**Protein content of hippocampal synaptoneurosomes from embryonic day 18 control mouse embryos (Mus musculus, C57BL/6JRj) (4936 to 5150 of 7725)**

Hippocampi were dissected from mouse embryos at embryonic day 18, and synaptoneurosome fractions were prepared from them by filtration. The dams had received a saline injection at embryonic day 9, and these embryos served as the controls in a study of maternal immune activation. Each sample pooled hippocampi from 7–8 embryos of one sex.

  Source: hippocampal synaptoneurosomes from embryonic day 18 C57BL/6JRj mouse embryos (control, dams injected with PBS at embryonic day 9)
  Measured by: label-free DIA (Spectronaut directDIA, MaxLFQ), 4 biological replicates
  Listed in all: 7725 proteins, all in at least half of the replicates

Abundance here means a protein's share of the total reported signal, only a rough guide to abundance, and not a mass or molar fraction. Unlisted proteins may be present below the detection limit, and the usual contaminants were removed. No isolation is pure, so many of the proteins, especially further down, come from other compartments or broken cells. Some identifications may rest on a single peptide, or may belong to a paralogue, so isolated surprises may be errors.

rank	gene	description	share (ppm)
4936	Kcnb2	Potassium voltage-gated channel subfamily B member 2	12
4937	Eef1akmt1	EEF1A lysine methyltransferase 1	12
4938	Nolc1	Nucleolar and coiled-body phosphoprotein 1	12
4939	Shroom2	Protein Shroom2	12
4940	Hikeshi	Protein Hikeshi	12
4941	Man2a1	Alpha-mannosidase 2	12
4942	Cyp39a1	24-hydroxycholesterol 7-alpha-hydroxylase	12
4943	Pex3	Peroxisomal biogenesis factor 3	12
4944	Snx11	Sorting nexin-11	12
4945	Iws1	Protein IWS1 homolog	12
4946	Snx13	Sorting nexin-13	12
4947	Tspan9	Tetraspanin-9	12
4948	Zfand2b	AN1-type zinc finger protein 2B	12
4949	Notch2	Neurogenic locus notch homolog protein 2	12
4950	Pfkfb2	6-phosphofructo-2-kinase/fructose-2,6-bisphosphatase 2	12
4951	Nelfb	Negative elongation factor B	12
4952	Lhpp	Phospholysine phosphohistidine inorganic pyrophosphate phosphatase	12
4953	Siae	Sialate O-acetylesterase	12
4954	Samd8	Sphingomyelin synthase-related protein 1	12
4955	Tuba4a	Tubulin alpha-4A chain	12
4956	Ttc9c	Tetratricopeptide repeat protein 9C	12
4957	Ccdc28b	Coiled-coil domain-containing protein 28B	12
4958	Cdc42se2	CDC42 small effector protein 2	12
4959	Rrp1	Ribosomal RNA processing protein 1 homolog A	12
4960	Sparcl1	SPARC-like protein 1	12
4961	Chsy1	Chondroitin sulfate synthase 1	12
4962	Cd44	CD44 antigen	12
4963	Mcoln1	Mucolipin-1	12
4964	Erbb2	Receptor tyrosine-protein kinase erbB-2	12
4965	Dtd1	D-aminoacyl-tRNA deacylase 1	12
4966	Sumf1	Formylglycine-generating enzyme	12
4967	Ghdc	GH3 domain-containing protein	12
4968	Spon1	Spondin-1	12
4969	Rrp12	RRP12-like protein	12
4970	Yipf4	Protein YIPF4	12
4971	Dsp	Desmoplakin	12
4972	Lpgat1	Acyl-CoA:lysophosphatidylglycerol acyltransferase 1	12
4973	Ston2	Stonin-2	12
4974	Exosc1	Exosome complex component CSL4	12
4975	Oxnad1	Oxidoreductase NAD-binding domain-containing protein 1	12
4976	Ptpn5	Tyrosine-protein phosphatase non-receptor type 5	12
4977	Anapc11	Anaphase-promoting complex subunit 11	12
4978	Slc7a8	Large neutral amino acids transporter small subunit 2	12
4979	Ubqln4	Ubiquilin-4	12
4980	Snw1	SNW domain-containing protein 1	12
4981	Uprt	Uracil phosphoribosyltransferase homolog	12
4982	Agtpbp1	Cytosolic carboxypeptidase 1	12
4983	Ntmt1	N-terminal Xaa-Pro-Lys N-methyltransferase 1	12
4984	Tigar	Fructose-2,6-bisphosphatase TIGAR	12
4985	St8sia1	Alpha-N-acetylneuraminide alpha-2,8-sialyltransferase	12
4986	Hs1bp3	HCLS1-binding protein 3	12
4987	Q8BN57	Protein C3orf33 homolog	12
4988	Tnrc6c	Trinucleotide repeat-containing gene 6C protein	12
4989	Grid1	Glutamate receptor ionotropic, delta-1	12
4990	Ccdc88c	Protein Daple	12
4991	Nedd1	Protein NEDD1	12
4992	Stab1	Stabilin-1	12
4993	Bmp2k	BMP-2-inducible protein kinase	12
4994	Pdcl	Phosducin-like protein	11
4995	Tjp3	Tight junction protein ZO-3	11
4996	Derpc	Decreased expression in renal and prostate cancer protein	11
4997	Top2a	DNA topoisomerase 2-alpha	11
4998	Eepd1	Endonuclease/exonuclease/phosphatase family domain-containing protein 1	11
4999	Ptprn2	Receptor-type tyrosine-protein phosphatase N2	11
5000	Ubl7	Ubiquitin-like protein 7	11
5001	St7	Suppressor of tumorigenicity 7 protein	11
5002	Aftph	Aftiphilin	11
5003	Polr1c	DNA-directed RNA polymerases I and III subunit RPAC1	11
5004	Tpgs2	Tubulin polyglutamylase complex subunit 2	11
5005	Mpo/Epx	Myeloperoxidase	11
5006	Wnt8b	Protein Wnt-8b	11
5007	Dph2	2-(3-amino-3-carboxypropyl)histidine synthase subunit 2	11
5008	Slc25a40	Mitochondrial glutathione transporter SLC25A40	11
5009	Dkk3	Dickkopf-related protein 3	11
5010	Esrp2	Epithelial splicing regulatory protein 2	11
5011	Ndc1	Nucleoporin NDC1	11
5012	Rab11a	Ras-related protein Rab-11A	11
5013	Lcorl	Ligand-dependent nuclear receptor corepressor-like protein	11
5014	Znf668	Zinc finger protein 668	11
5015	Sgtb	Small glutamine-rich tetratricopeptide repeat-containing protein beta	11
5016	Ift81	Intraflagellar transport protein 81 homolog	11
5017	Mcfd2	Multiple coagulation factor deficiency protein 2 homolog	11
5018	Commd10	COMM domain-containing protein 10	11
5019	B9d1	B9 domain-containing protein 1	11
5020	Rgs7bp	Regulator of G-protein signaling 7-binding protein	11
5021	Myl9	Myosin regulatory light polypeptide 9	11
5022	Rtf1	RNA polymerase-associated protein RTF1 homolog	11
5023	Pdxk	Pyridoxal kinase	11
5024	Pikfyve	1-phosphatidylinositol 3-phosphate 5-kinase	11
5025	Pin4	Peptidyl-prolyl cis-trans isomerase NIMA-interacting 4	11
5026	C1galt1c1	C1GALT1-specific chaperone 1	11
5027	Adi1	Acireductone dioxygenase	11
5028	Unc5c	Netrin receptor UNC5C	11
5029	Ibtk	Inhibitor of Bruton tyrosine kinase	11
5030	Ormdl3	ORM1-like protein 3	11
5031	Fars2	Phenylalanine--tRNA ligase, mitochondrial	11
5032	Ikbip	Inhibitor of nuclear factor kappa-B kinase-interacting protein	11
5033	Tmem63c	Osmosensitive cation channel TMEM63C	11
5034	Nt5c	5'(3')-deoxyribonucleotidase, cytosolic type	11
5035	Focad	Focadhesin	11
5036	Bcl2l11	Bcl-2-like protein 11	11
5037	Papola	Poly(A) polymerase alpha	11
5038	Xpot	Exportin-T	11
5039	Dyrk2	Dual specificity tyrosine-phosphorylation-regulated kinase 2	11
5040	Ubxn7	UBX domain-containing protein 7	11
5041	Cxcl12	Stromal cell-derived factor 1	11
5042	Plin2	Perilipin-2	11
5043	Cds1	Phosphatidate cytidylyltransferase 1	11
5044	Gpr37	Prosaposin receptor GPR37	11
5045	Washc5	WASH complex subunit 5	11
5046	Naa20	N-alpha-acetyltransferase 20	11
5047	Cldn5	Claudin-5	11
5048	Braf	Serine/threonine-protein kinase B-raf	11
5049	Cryz	Quinone oxidoreductase	11
5050	Mrps18c	Small ribosomal subunit protein bS18m	11
5051	Asns	Asparagine synthetase [glutamine-hydrolyzing]	11
5052	Smg6	Telomerase-binding protein EST1A	11
5053	Kti12	Protein KTI12 homolog	11
5054	Ccar1	Cell division cycle and apoptosis regulator protein 1	11
5055	Ctdsp1	Carboxy-terminal domain RNA polymerase II polypeptide A small phosphatase 1	11
5056	Q9D7E4	UPF0449 protein C19orf25 homolog	11
5057	Dennd5b	DENN domain-containing protein 5B	11
5058	Tor2a	Torsin-2A	11
5059	Cstf2	Cleavage stimulation factor subunit 2	11
5060	Pak6	Serine/threonine-protein kinase PAK 6	11
5061	Thoc5	THO complex subunit 5 homolog	11
5062	Dolk	Dolichol kinase	11
5063	Ankrd13a	Ankyrin repeat domain-containing protein 13A	11
5064	Wdr45	WD repeat domain phosphoinositide-interacting protein 4	11
5065	Hira	Protein HIRA	11
5066	Trappc11	Trafficking protein particle complex subunit 11	11
5067	Megf10	Multiple epidermal growth factor-like domains protein 10	11
5068	Sdc2	Syndecan-2	11
5069	Ascc2	Activating signal cointegrator 1 complex subunit 2	11
5070	Taf5l	TAF5-like RNA polymerase II p300/CBP-associated factor-associated factor 65 kDa subunit 5L	11
5071	Srrm2	Serine/arginine repetitive matrix protein 2	11
5072	Tubgcp4	Gamma-tubulin complex component 4	11
5073	Arel1	Apoptosis-resistant E3 ubiquitin protein ligase 1	11
5074	Glrx	Glutaredoxin-1	11
5075	Nell1	Protein kinase C-binding protein NELL1	11
5076	Nudt16l1	Tudor-interacting repair regulator protein	11
5077	Terf2ip	Telomeric repeat-binding factor 2-interacting protein 1	11
5078	Xab2	Pre-mRNA-splicing factor SYF1	11
5079	Bicd1	Protein bicaudal D homolog 1	11
5080	Ptprt	Receptor-type tyrosine-protein phosphatase T	11
5081	Camk4	Calcium/calmodulin-dependent protein kinase type IV	11
5082	Pxdn	Peroxidasin homolog	11
5083	Gng3	Guanine nucleotide-binding protein G(I)/G(S)/G(O) subunit gamma-3	11
5084	Nob1	RNA-binding protein NOB1	11
5085	Mvk	Mevalonate kinase	11
5086	Yipf6	Protein YIPF6	11
5087	Cacng7	Voltage-dependent calcium channel gamma-7 subunit	11
5088	Scg5	Neuroendocrine protein 7B2	11
5089	Fip1l1	Pre-mRNA 3'-end-processing factor FIP1	11
5090	Usp8	Ubiquitin carboxyl-terminal hydrolase 8	11
5091	Otulinl	Inactive ubiquitin thioesterase OTULINL	11
5092	Otud6b	Deubiquitinase OTUD6B	11
5093	Arfgef3	Brefeldin A-inhibited guanine nucleotide-exchange protein 3	11
5094	Ifnar1	Interferon alpha/beta receptor 1	11
5095	Spag7	Sperm-associated antigen 7	11
5096	Qtrt1	Queuine tRNA-ribosyltransferase catalytic subunit 1	11
5097	Myl3	Myosin light chain 3	11
5098	Racgap1	Rac GTPase-activating protein 1	11
5099	Gpr161	G-protein coupled receptor 161	11
5100	Bach2	Transcription regulator protein BACH2	11
5101	Ncoa1	Nuclear receptor coactivator 1	11
5102	Naaa	N-acylethanolamine-hydrolyzing acid amidase	11
5103	Gprasp2	G-protein coupled receptor-associated sorting protein 2	11
5104	Lamtor5	Ragulator complex protein LAMTOR5	11
5105	Slc30a10	Calcium/manganese antiporter SLC30A10	11
5106	Draxin	Draxin	11
5107	Luc7l3	Luc7-like protein 3	10
5108	Ndufa1	NADH dehydrogenase [ubiquinone] 1 alpha subcomplex subunit 1	10
5109	Dimt1	Dimethyladenosine transferase	10
5110	Mto1	5-taurinomethyluridine-[tRNA] synthase subunit MTO1, mitochondrial	10
5111	Ints1	Integrator complex subunit 1	10
5112	Sppl2b	Signal peptide peptidase-like 2B	10
5113	Phyh	Phytanoyl-CoA dioxygenase, peroxisomal	10
5114	Caly	Neuron-specific vesicular protein calcyon	10
5115	Pold2	DNA polymerase delta subunit 2	10
5116	Mecp2	Methyl-CpG-binding protein 2	10
5117	Mrpl42	Large ribosomal subunit protein mL42	10
5118	Lats1	Serine/threonine-protein kinase LATS1	10
5119	Tbce	Tubulin-specific chaperone E	10
5120	Plcl1	Inactive phospholipase C-like protein 1	10
5121	Cntnap5b	Contactin-associated protein like 5-2	10
5122	Timm17a	Mitochondrial import inner membrane translocase subunit Tim17-A	10
5123	Kcnab2	Voltage-gated potassium channel subunit beta-2	10
5124	Ildr2	Immunoglobulin-like domain-containing receptor 2	10
5125	Dtx1	E3 ubiquitin-protein ligase DTX1	10
5126	Kirrel1	Kin of IRRE-like protein 1	10
5127	Med23	Mediator of RNA polymerase II transcription subunit 23	10
5128	Ranbp2	E3 SUMO-protein ligase RanBP2	10
5129	Zdhhc14	Palmitoyltransferase ZDHHC14	10
5130	Gpr50	Melatonin-related receptor	10
5131	Dync2i2	Cytoplasmic dynein 2 intermediate chain 2	10
5132	Mib2	E3 ubiquitin-protein ligase MIB2	10
5133	Rhbdf1	Inactive rhomboid protein 1	10
5134	Pmvk	Phosphomevalonate kinase	10
5135	Ccdc134	Coiled-coil domain-containing protein 134	10
5136	Lrrtm4	Leucine-rich repeat transmembrane neuronal protein 4	10
5137	Ddx27	Probable ATP-dependent RNA helicase DDX27	10
5138	Polr2h	DNA-directed RNA polymerases I, II, and III subunit RPABC3	10
5139	B4galt3	Beta-1,4-galactosyltransferase 3	10
5140	Smarcad1	SWI/SNF-related matrix-associated actin-dependent regulator of chromatin subfamily A containing DEAD/H box 1	10
5141	P2rx7	P2X purinoceptor 7	10
5142	Daglb	Diacylglycerol lipase-beta	10
5143	Carmil1	F-actin-uncapping protein LRRC16A	10
5144	Tesk1	Dual specificity testis-specific protein kinase 1	10
5145	Gtf2h4	General transcription factor IIH subunit 4	10
5146	Hprt1	Hypoxanthine-guanine phosphoribosyltransferase	10
5147	Il6st	Interleukin-6 receptor subunit beta	10
5148	Rbm28	RNA-binding protein 28	10
5149	U2surp	U2 snRNP-associated SURP motif-containing protein	10
5150	Kcmf1	E3 ubiquitin-protein ligase KCMF1	10